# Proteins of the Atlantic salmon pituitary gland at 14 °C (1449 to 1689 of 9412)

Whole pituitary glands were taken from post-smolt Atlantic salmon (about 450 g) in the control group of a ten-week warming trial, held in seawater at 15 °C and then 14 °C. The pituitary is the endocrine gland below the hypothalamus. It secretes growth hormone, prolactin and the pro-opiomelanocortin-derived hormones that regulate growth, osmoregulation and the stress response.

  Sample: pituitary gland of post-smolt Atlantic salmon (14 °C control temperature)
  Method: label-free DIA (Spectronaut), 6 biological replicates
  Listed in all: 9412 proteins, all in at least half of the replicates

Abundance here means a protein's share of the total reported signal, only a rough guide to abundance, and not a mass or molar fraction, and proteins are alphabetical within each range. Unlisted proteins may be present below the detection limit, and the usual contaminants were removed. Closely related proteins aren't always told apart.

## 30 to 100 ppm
  5NT1A – Cytosolic 5-nucleotidase 1A [C0H904]
  acad9 – Acyl-CoA dehydrogenase family member 9, mitochondrial [A0A1S3LFP9]
  amph – Amphiphysin isoform X1 [A0A1S3LVI3]
  antithrombin – Antithrombin [Q9PTA8]
  AP1M1 – AP-1 complex subunit mu-1 [B5X228]
  ARC1B – Actin-related protein 2/3 complex subunit [C0HBR6]
  ARD1H – N-terminal amino-acid N(alpha)-acetyltransferase NatA [B9ELK7]
  arnt2 – Aryl hydrocarbon receptor nuclear translocator 2 isoform X1 [A0A1S3KXQ1]
  ARPC5 – Actin-related protein 2/3 complex subunit 5 [B5XCZ5]
  arvcf – Armadillo repeat protein deleted in velo-cardio-facial syndrome isoform X1 [A0A1S3PF97]
  bag6 – BCL2-associated athanogene 6 [A0A1S3NZD4]
  BAP31 – Endoplasmic reticulum transmembrane protein [B5X317]
  BT3L4 – Transcription factor BTF3 [B5X7S4]
  C1QBP – Complement component 1 Q subcomponent-binding protein, mitochondrial [B5XAU5]
  Cdk5rap3 – CDK5 regulatory subunit associated protein 3 [B3TDD3]
  CGL – Cystathionine gamma-lyase [B5X1V6]
  ckb – creatine kinase [A0A1S3R2S5]
  CNPY2 – Canopy homolog 2 [B5X9F2]
  cnpy3 – Canopy homolog 3 isoform X1 [A0A1S3NA07]
  COPB – Coatomer subunit beta [B5X3S5]
  COR1A – Coronin [C0H959]
  CRYL1 – Lambda-crystallin [B5X6Z9]
  DDAH2 – dimethylargininase [B5X0W7]
  DENR – Density-regulated protein [B9EMD8]
  DHE3 – glutamate dehydrogenase [C0HA51]
  dpyl5 – Dihydropyrimidinase-related protein 5 isoform X1 [A0A1S3SR69]
  DYLT3 – Dynein light chain Tctex-type 3 [B5XGQ0]
  edc4 – Enhancer of mRNA-decapping protein 4 [A0A1S3MNZ3]
  EI2BG – Translation initiation factor eIF-2B subunit gamma [C0HB77]
  eif3m – Eukaryotic translation initiation factor 3 subunit M [B5DGK2]
  epcam – Epithelial cell adhesion molecule isoform X1 [A0A1S3N2R2]
  erc1 – ELKS/Rab6-interacting/CAST family member 1 isoform X1 [A0A1S3MKW8]
  ERF3B – Eukaryotic peptide chain release factor GTP-binding subunit ERF3B [B5X2S5]
  fsd1 – Fibronectin type III and SPRY domain-containing protein 1 isoform X1 [A0A1S3T5Q0]
  fubp1 – Far upstream element-binding protein 1 isoform X1 [A0A1S3QU11]
  ganab – Neutral alpha-glucosidase AB isoform X1 [A0A1S3L0S1]
  gbe1 – 1,4-alpha-glucan-branching enzyme [A0A1S3L328]
  GOSR2 – Golgi SNAP receptor complex member 2 [B5X400]
  HCD2 – 3-hydroxyacyl-CoA dehydrogenase type-2 [B5XGY1]
  HDDC3 – Guanosine-3',5'-bis(Diphosphate) 3'-pyrophosphohydrolase MESH1-like [B5XA02]
  HNRL1 – Heterogeneous nuclear ribonucleoprotein U-like protein 1 [C0HA39]
  iars2 – isoleucine--tRNA ligase [A0A1S3MFM3]
  ipo5 – Importin-5 [A0A1S3MXD1]
  IR3IP – Immediate early response 3-interacting protein 1 [B5XBB7]
  k0090 – ER membrane protein complex subunit 1 [A0A1S3MIB8]
  LEG9 – Galectin [B5X2C9]
  LGMN – Legumain [C0H9C5]
  LOC100136447 – C type lectin receptor B [Q68S97]
  LOC100194670 – Aflatoxin B1 aldehyde reductase member 2 [B5RI21]
  LOC100194708 – Aminoacyl tRNA synthase complex-interacting multifunctional protein 1 [A0A1S3RDU7]
  LOC100196589 – Somatolactin beta [B3FMU9]
  LOC100286412 – Laminin subunit beta-1 [A0A1S3N023]
  LOC100380663 – Myosin-11 isoform X1 [A0A1S3L5I4]
  LOC100380667 – Cytoplasmic dynein 1 intermediate chain 1 isoform X1 [A0A1S3M554]
  LOC100380723 – Exportin-1 [A0A1S3L782]
  LOC100380736 – Protein arginine N-methyltransferase 5 [A0A1S3R3U9]
  LOC100380760 – Band 4.1-like protein 2 isoform X1 [A0A1S3S881]
  LOC106561878 – Bifunctional glutamate/proline--tRNA ligase-like isoform X1 [A0A1S3KSK9]
  LOC106561907 – Src substrate cortactin-like isoform X1 [A0A1S3KTU0]
  LOC106562358 – Heterogeneous nuclear ribonucleoprotein D-like [A0A1S3KVM4]
  LOC106562715 – Lamin-L(III)-like isoform X2 [A0A1S3KX41]
  LOC106562910 – Endothelin-converting enzyme 2-like isoform X1 [A0A1S3KXT8]
  LOC106563041 – AP-3 complex subunit beta [A0A1S3KZK8]
  LOC106563087 – Short-chain specific acyl-CoA dehydrogenase, mitochondrial-like isoform X1 [A0A1S3KZR5]
  LOC106564302 – Transportin-2-like [A0A1S3L5M3]
  LOC106564530 – Interleukin enhancer-binding factor 3-like isoform X1 [A0A1S3L582]
  LOC106564596 – Transmembrane channel-like protein [A0A1S3L5J9]
  LOC106565155 – Transketolase-like [A0A1S3LAC8]
  LOC106565197 – Isocitrate dehydrogenase [A0A1S3L9M0]
  LOC106565469 – Extended synaptotagmin-1-like [A0A1S3LBE6]
  LOC106565579 – C-type lectin domain-containing protein [A0A1S3LBJ3]
  LOC106565619 – Cell division control protein 42 homolog [A0A1S3LBR5]
  LOC106565993 – Nascent polypeptide-associated complex subunit alpha, muscle-specific form-like isoform X1 [A0A1S3LE33]
  LOC106566046 – F-actin-capping protein subunit alpha [A0A1S3LEE2]
  LOC106566255 – Pyruvate dehydrogenase E1 component subunit beta [A0A1S3LF96]
  LOC106566439 – NSFL1 cofactor p47 [A0A1S3LG78]
  LOC106567026 – HECT-type E3 ubiquitin transferase [A0A1S3LKB1]
  LOC106567210 – Proteasomal ubiquitin receptor ADRM1-like [A0A1S3LL63]
  LOC106567767 – Non-POU domain-containing octamer-binding protein-like isoform X1 [A0A1S3LPN9]
  LOC106567833 – Platelet-activating factor acetylhydrolase IB subunit beta-like isoform X1 [A0A1S3LR69]
  LOC106567917 – Non-histone chromosomal protein HMG-14-like [A0A1S3LQZ1]
  LOC106567994 – Dehydrogenase/reductase SDR family member 11 [A0A1S3LRE4]
  LOC106568504 – Cell cycle and apoptosis regulator protein 2-like [A0A1S3LTT1]
  LOC106568660 – Prohibitin-2-like isoform X1 [A0A1S3LUH4]
  LOC106568763 – Nucleolin-like [A0A1S3LVK3]
  LOC106569171 – Cadherin-2-like [A0A1S3LYE2]
  LOC106569895 – T-complex protein 1 subunit gamma [A0A1S3M1Q3]
  LOC106570123 – Chromosomal protein D1-like [A0A1S3M3Z1]
  LOC106570498 – Tubulointerstitial nephritis antigen-like [A0A1S3M5Y5]
  LOC106570629 – Programmed cell death 6-interacting protein-like [A0A1S3M6H6]
  LOC106572081 – Protein NDRG3-like isoform X1 [A0A1S3MDV9]
  LOC106573003 – Constitutive coactivator of PPAR-gamma-like protein 2 isoform X1 [A0A1S3MIN1]
  LOC106573516 – Pro-cathepsin H-like [A0A1S3MLP9]
  LOC106573906 – Ras-related protein Rab-3 [A0A1S3MNR8]
  LOC106574143 – Guanine nucleotide-binding protein subunit beta-4 [A0A1S3MPV5]
  LOC106574468 – Propionyl-CoA carboxylase beta chain, mitochondrial-like [A0A1S3MSS4]
  LOC106575390 – Guanine nucleotide-binding protein subunit alpha-11-like isoform X1 [A0A1S3MW86]
  LOC106575751 – Coagulation factor VII-like [A0A1S3MXK4]
  LOC106576017 – ATP-dependent DNA helicase [A0A1S3MYH1]
  LOC106576033 – Leukotriene A(4) hydrolase [A0A1S3MYK9]
  LOC106576053 – Aldose reductase-like isoform X1 [A0A1S3MYQ1]
  LOC106576081 – Glycylpeptide N-tetradecanoyltransferase [A0A1S3N0C1]
  LOC106576152 – 10-formyltetrahydrofolate dehydrogenase [A0A1S3MZC1]
  LOC106576265 – DNA helicase [A0A1S3N1D8]
  LOC106576286 – Nuclear receptor-interacting protein 2-like [A0A1S3N097]
  LOC106576545 – phosphopyruvate hydratase [A0A1S3N190]
  LOC106576751 – Glutathione S-transferase kappa [A0A1S3N2A6]
  LOC106577249 – Cell division cycle and apoptosis regulator protein 1-like isoform X1 [A0A1S3N590]
  LOC106577824 – Prostaglandin reductase 1 [A0A1S3N8P5]
  LOC106578183 – UDP-glucose 4-epimerase [A0A1S3NA54]
  LOC106578818 – Uncharacterized protein LOC106578818 isoform X1 [A0A1S3NDC3]
  LOC106578960 – AMSH-like protease isoform X1 [A0A1S3NE59]
  LOC106579756 – 3-ketoacyl-CoA thiolase B, peroxisomal-like [A0A1S3NIW7]
  LOC106580328 – RNA-binding protein EWS-like isoform X1 [A0A1S3NNB3]
  LOC106580645 – Probable glutamate receptor [A0A1S3NPT7]
  LOC106581053 – Protein NipSnap homolog 2-like [A0A1S3NSP6]
  LOC106581942 – Amine oxidase [A0A1S3NX19]
  LOC106582521 – Receptor-type tyrosine-protein phosphatase-like N [A0A1S3P0V7]
  LOC106582526 – Fibronectin [A0A1S3P0Q0]
  LOC106582661 – Poly(RC)-binding protein 2-like isoform X1 [A0A1S3P1B5]
  LOC106582837 – Dolichyl-diphosphooligosaccharide--protein glycosyltransferase subunit 2 [A0A1S3P2F1]
  LOC106582844 – Band 4.1-like protein 1 isoform X1 [A0A1S3P2G1]
  LOC106583025 – 26S proteasome non-ATPase regulatory subunit 6 [A0A1S3P3W5]
  LOC106583321 – RNA-binding protein Musashi homolog 1-like isoform X1 [A0A1S3P5H5]
  LOC106583951 – Malic enzyme [A0A1S3P981]
  LOC106584278 – Peroxiredoxin-6 [A0A1S3PAZ6]
  LOC106584323 – Calreticulin [A0A1S3PBB6]
  LOC106584401 – AP-3 complex subunit delta-1-like isoform X1 [A0A1S3PC53]
  LOC106584644 – Microtubule-associated protein 1B-like isoform X1 [A0A1S3PDB6]
  LOC106585350 – Annexin [A0A1S3PH49]
  LOC106585705 – 26S proteasome non-ATPase regulatory subunit 12-like [A0A1S3PJD0]
  LOC106586019 – CB1 cannabinoid receptor-interacting protein 1 [A0A1S3PKS3]
  LOC106586062 – Collagen alpha-1(XVIII) chain-like isoform X1 [A0A1S3PL21]
  LOC106586165 – Pre-mRNA-processing factor 40 homolog A-like isoform X1 [A0A1S3PLL4]
  LOC106586642 – Nectin-3-like isoform X1 [A0A1S3PPL3]
  LOC106586666 – Collagen alpha-1(IV) chain-like [A0A1S3PPR3]
  LOC106587331 – AP-1 complex subunit gamma [A0A1S3PTS5]
  LOC106587948 – Tumor protein p53-inducible protein 11 [A0A1S3PWL0]
  LOC106588564 – Hepatoma-derived growth factor-like isoform X1 [A0A1S3PZP1]
  LOC106588893 – Tubulointerstitial nephritis antigen-like [A0A1S3Q1Q0]
  LOC106589298 – Vesicle-fusing ATPase [A0A1S3Q3L8]
  LOC106589925 – poly(ADP-ribose) glycohydrolase [A0A1S3Q790]
  LOC106590529 – Lipocalin-like [A0A1S3QB59]
  LOC106591788 – Cartilage acidic protein 1-like isoform X1 [A0A1S3QEX0]
  LOC106591986 – Ras-related protein Rab-11A [A0A1S3QG51]
  LOC106592110 – Far upstream element-binding protein 2-like isoform X1 [A0A1S3QFY3]
  LOC106592363 – Dual specificity mitogen-activated protein kinase kinase 1-like [A0A1S3QIK2]
  LOC106595987 – V-type proton ATPase subunit H-like [A0A1S3QRU8]
  LOC106599307 – Catenin delta-2-like isoform X1 [A0A1S3R0Q7]
  LOC106599563 – Serotransferrin-1-like [A0A1S3R1U4]
  LOC106600879 – Synaptogyrin [A0A1S3R8L4]
  LOC106601040 – Cytolysin Src-1-like isoform X2 [A0A1S3R8D0]
  LOC106601595 – dynamin GTPase [A0A1S3RAK1]
  LOC106601790 – Aminoacyl tRNA synthase complex-interacting multifunctional protein 2-like [A0A1S3RCZ0]
  LOC106601946 – Claudin [A0A1S3RBX9]
  LOC106602545 – Oxysterol-binding protein [A0A1S3REW5]
  LOC106602888 – Uncharacterized protein LOC106602888 [A0A1S3RGA0]
  LOC106603048 – Matrin-3-like [A0A1S3RHE6]
  LOC106603397 – Serrate RNA effector molecule homolog [A0A1S3RJS3]
  LOC106604030 – Serine/threonine-protein kinase DCLK1-like [A0A1S3RNC3]
  LOC106604140 – Matrin-3-like isoform X1 [A0A1S3RP21]
  LOC106604160 – Dynactin subunit 4 [A0A1S3RNY9]
  LOC106604227 – Glucosamine-6-phosphate isomerase [A0A1S3RQQ8]
  LOC106604323 – ribose-phosphate diphosphokinase [A0A1S3RRH8]
  LOC106604436 – Lysosome-associated membrane glycoprotein 2-like isoform X1 [A0A1S3RS13]
  LOC106604445 – Septin [A0A1S3RQD0]
  LOC106604654 – Catenin delta-1-like isoform X1 [A0A1S3RT27]
  LOC106604666 – FACT complex subunit SSRP1 [C0HB78]
  LOC106604788 – Testican-1-like isoform X1 [A0A1S3RTY3]
  LOC106605058 – ER membrane protein complex subunit 2 [A0A1S3RU12]
  LOC106605468 – Tropomyosin alpha-3 chain-like isoform X2 [A0A1S3RWL1]
  LOC106606314 – Hepatocyte growth factor-regulated tyrosine kinase substrate [A0A1S3S0G4]
  LOC106606510 – Heat shock protein 75 kDa, mitochondrial-like [A0A1S3S216]
  LOC106607221 – Glucosidase 2 subunit beta [A0A1S3S558]
  LOC106608986 – Protein NDRG2 [A0A1S3SEJ7]
  LOC106609306 – Lipase maturation factor [A0A1S3SGI5]
  LOC106609962 – Plasma protease C1 inhibitor-like [A0A1S3SJI8]
  LOC106609984 – Cytochrome b-c1 complex subunit 2, mitochondrial-like [A0A1S3SJN6]
  LOC106610186 – Lipopolysaccharide-responsive and beige-like anchor protein [A0A1S3SKJ2]
  LOC106610266 – General vesicular transport factor p115-like isoform X1 [A0A1S3SKX3]
  LOC106610660 – Ribosomal protein S6 kinase [A0A1S3SMM0]
  LOC106611818 – Eukaryotic peptide chain release factor subunit 1 [A0A1S3SU84]
  LOC106612067 – MORC family CW-type zinc finger protein 3-like isoform X1 [A0A1S3SVJ7]
  LOC106612148 – Clathrin interactor 1-like isoform X1 [A0A1S3SW40]
  LOC106612186 – Rho guanine nucleotide exchange factor 9 [A0A1S3SW89]
  LOC106612286 – Matrin-3-like isoform X1 [A0A1S3SWS8]
  LOC106612436 – ATP-binding cassette sub-family F member 3-like [A0A1S3SXH0]
  LOC106612563 – Glutathione S-transferase [A0A1S3SY85]
  LOC106613018 – Vacuolar protein sorting-associated protein 26B-like [A0A1S3T168]
  LOC106613246 – Programmed cell death protein 10-like [A0A1S3T2H0]
  LOC106613487 – Profilin [A0A1S3T3S8]
  LSM8 – U6 snRNA-associated Sm-like protein LSm8 [B5X7A0]
  map1lc3a – Microtubule-associated protein 1 light chain 3 alpha [B5DFU3]
  MARE3 – Microtubule-associated protein RP/EB family member 3 [B5X146]
  msi2h – RNA-binding protein Musashi homolog 2 isoform X1 [A0A1S3LQN2]
  mx2 – Mx1 protein [Q98990]
  NCCRP-1 – F-box only protein 50 [B8YBH8]
  NDUA8 – NADH dehydrogenase [ubiquinone] 1 alpha subcomplex subunit 8 [B5XAG4]
  ndufs2 – NADH dehydrogenase [ubiquinone] iron-sulfur protein 2, mitochondrial [A0A1S3SDB6]
  nme3 – Nucleoside diphosphate kinase [A0A1S3R5J6]
  NOL5A – Nucleolar protein 5A [B5X4V7]
  nt5c2 – Cytosolic purine 5'-nucleotidase isoform X1 [A0A1S3N1W1]
  NT5D1 – 5-nucleotidase domain-containing protein 1 [C0HAS9]
  parp1 – Poly [ADP-ribose] polymerase [A0A1S3S9Z7]
  pbp – Phosphatidylethanolamine binding protein [B5DGG2]
  pdhx – Dihydrolipoamide acetyltransferase component of pyruvate dehydrogenase complex [A0A1S3MKP3]
  pgm2 – phosphoglucomutase (alpha-D-glucose-1,6-bisphosphate-dependent) [A0A1S3QPS8]
  PICK1 – PRKCA-binding protein [B5X468]
  PPIE – Peptidyl-prolyl cis-trans isomerase E [B5XDR0]
  PSME3 – Proteasome activator complex subunit 3 [B9EP79]
  PTPA – Serine/threonine-protein phosphatase 2A activator [B5X2M4]
  QCR8 – Cytochrome b-c1 complex subunit 8 [B9ELX5]
  rabl6 – Rab-like protein 6 isoform X1 [A0A1S3NP85]
  RAC1 – Ras-related C3 botulinum toxin substrate 1 [B5X1F7]
  rtn10 – Reticulon [A0A1S3S9Y7]
  SAM50 – Sorting and assembly machinery component 50 homolog [B5X2H0]
  SAP18 – Histone deacetylase complex subunit SAP18 [B5XE12]
  sbp1 – Methanethiol oxidase [A0A1S3RZI7]
  scfd1 – Sec1 family domain-containing protein 1 [A0A1S3RBD1]
  SDF2L – Stromal cell-derived factor 2-like protein 1 [B5XD14]
  SERPH – Serpin H1 [B5X1Q5]
  serpind1 – Heparin cofactor 2 [A0A1S3NM66]
  shlb2 – Endophilin-B1 [A0A1S3PGS5]
  SODM – Superoxide dismutase [C0H894]
  sparc – SPARC [B5DGF9]
  TACD2 – Tumor-associated calcium signal transducer 2 [B5XFC3]
  TBCA – Tubulin-specific chaperone A [B5X9U4]
  TBCB – Tubulin-folding cofactor B [B5X4J7]
  tcp11l1 – T-complex protein 11-like protein 1 isoform X1 [A0A1S3MKC5]
  thap4 – THAP domain-containing protein 4 [A0A1S3R0Z6]
  TMOD3 – Tropomodulin-3 [C0HBN6]
  tmx3 – Protein disulfide-isomerase TMX3 [A0A1S3Q8Y1]
  tpd52l1 – Tumor protein D53 isoform X1 [A0A1S3S767]
  tpd54 – Tumor protein D54 like protein [M4V005]
  trpc4ap – Short transient receptor potential channel 4-associated protein [A0A1S3MDV4]
  ugpa – UTP--glucose-1-phosphate uridylyltransferase [A0A1S3L6H8]
  VATE1 – V-type proton ATPase subunit E 1-like [B5XBK1]
  vps39 – Vam6/Vps39-like protein isoform X1 [A0A1S3SS76]
  wars – Tryptophan--tRNA ligase, cytoplasmic [A0A1S3KK07]
  WDR61 – WD repeat-containing protein 61 [B5XGQ3]
  yars – Tyrosine--tRNA ligase [A0A1S3Q2T3]